Title: PRKD1 (Serine/threonine-protein kinase), Gallus gallus [Q5F3M9]

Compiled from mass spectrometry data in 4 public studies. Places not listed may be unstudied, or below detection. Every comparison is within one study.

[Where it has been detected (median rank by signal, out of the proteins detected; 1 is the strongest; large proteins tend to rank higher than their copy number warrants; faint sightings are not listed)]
chondrogenic micromass culture: #2700 of 5900 (1 study)
DT40 cells: #2600 of 4100 (1 study)
midbrain: #3500 of 5800 (1 study)

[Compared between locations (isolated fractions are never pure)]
migrasomes (collagen) vs cell body [Gallus gallus embryo cells]: 2.2x higher (n=3)